Small molecules in human EDTA plasma measured by GC-MS after methoximation and trimethylsilylation

EDTA plasma from an adult man was extracted by protein precipitation, dried and derivatized with methoxyamine and MSTFA before gas chromatography–mass spectrometry with electron ionization. This material comes from a quality-control study that ran the same plasma at a range of extract volumes; this page covers the 200 µL extract. Derivatization makes small polar metabolites such as sugars, organic acids, amino acids, free fatty acids and sterols volatile enough for GC, so intact complex lipids and proteins are outside what this method sees.

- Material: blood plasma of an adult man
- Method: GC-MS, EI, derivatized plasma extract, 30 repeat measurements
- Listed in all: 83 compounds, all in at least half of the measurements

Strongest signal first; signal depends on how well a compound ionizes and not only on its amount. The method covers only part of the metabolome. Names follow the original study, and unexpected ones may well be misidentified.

rank	name	seen in
1	Glucose	30/30
2	Cholesterol	30/30
3	Urea	30/30
4	Lactic acid	30/30
5	Phosphoric acid	30/30
6	Oleic acid	30/30
7	Uric acid	30/30
8	Linoleic acid	30/30
9	1,5-Anhydroglucitol	30/30
10	Citric acid	30/30
11	3-Hydroxybutyric acid	30/30
12	Glutamine	30/30
13	myo-Inositol	30/30
14	Lysine	30/30
15	Glycine	30/30
16	Valine	30/30
17	Palmitoleic acid	30/30
18	Threonine	30/30
19	alpha-Tocopherol	30/30
20	2-Hydroxybutyric acid	30/30
21	Alanine	30/30
22	Tyrosine	30/30
23	Leucine	30/30
24	Proline	30/30
25	Glutamic acid	30/30
26	Isoleucine	30/30
27	Serine	30/30
28	Phenylalanine	30/30
29	Aminomalonic acid	29/30
30	Threonic acid	30/30
31	Arachidonic acid	30/30
32	Glycerol 3-phosphate	30/30
33	Fructose	30/30
34	Succinic acid	29/30
35	Glycolic acid	29/30
36	Glyceric acid	28/30
37	Ethanolamine	24/30
38	2-Ketoisocaproic acid	30/30
39	2-Oxoglutaric acid	30/30
40	Erythritol	30/30
41	Malic acid	29/30
42	Arachidic acid	28/30
43	Creatinine	30/30
44	Asparagine	29/30
45	Lauric acid	30/30
46	Methylphosphate	25/30
47	Pentitol	30/30
48	gamma-Tocopherol	30/30
49	2-Hydroxyvaleric acid	29/30
50	Methionine	30/30
51	Tartronic acid	27/30
52	3-Carboxy-4-methyl-5-propyl-2-furanpropanoic acid	26/30
53	Phosphoethanolamine	26/30
54	Acetoacetic acid	29/30
55	N-Methylalanine	30/30
56	Disaccharide	30/30
57	Trisaccharide	27/30
58	Pseudouridine	30/30
59	Gluconic acid	30/30
60	Decanoic acid	30/30
61	Tetradecanedioic acid	20/30
62	4-Hydroxypyridine	22/30
63	Aldopentose	25/30
64	2-Ketoisovaleric acid	21/30
65	Campesterol	27/30
66	Ornithine	15/30
67	Nicotinic acid	20/30
68	Aspartic acid	30/30
69	Docosahexaenoic acid	21/30
70	3-Phosphoglyceric acid	30/30
71	beta-Alanine	25/30
72	p-Cresol	30/30
73	Indole-3-lactic acid	30/30
74	Hydroxyproline	21/30
75	Deoxyhexose	30/30
76	Serotonin	22/30
77	5-Hydroxylysine	23/30
78	beta-Sitosterol	21/30
79	1-Methyltryptophan	16/30
80	Hypotaurine	17/30
81	Tryptamine	18/30
82	2-Hydroxyglutaric acid	17/30
83	Fumaric acid	15/30

Glucose, cholesterol, urea and lactic acid lead the list, followed by phosphoric acid, free fatty acids, uric acid, citric acid and the ketone body 3-hydroxybutyric acid. The peak called phosphoric acid can include phosphate released from labile phosphorylated compounds during sample handling, so it may overstate free inorganic phosphate. Because all samples came from one donor, the replicates are repeat measurements of the same plasma and the list describes a single person's plasma rather than a population average.